# gfcR (Transcriptional regulator GfcR), Haloferax volcanii [Q8NKQ2]

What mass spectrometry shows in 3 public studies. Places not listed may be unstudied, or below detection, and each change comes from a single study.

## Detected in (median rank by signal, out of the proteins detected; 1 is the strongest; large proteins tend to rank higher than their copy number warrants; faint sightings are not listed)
cultured cells: #140 of 2100 (2 studies, 75 to 210)

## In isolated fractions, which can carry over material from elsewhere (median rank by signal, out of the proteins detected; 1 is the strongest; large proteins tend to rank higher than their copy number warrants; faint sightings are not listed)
cultured cells, soluble fraction: #79 of 2200 (1 study)
cultured cells, membranes: #200 of 2200 (1 study)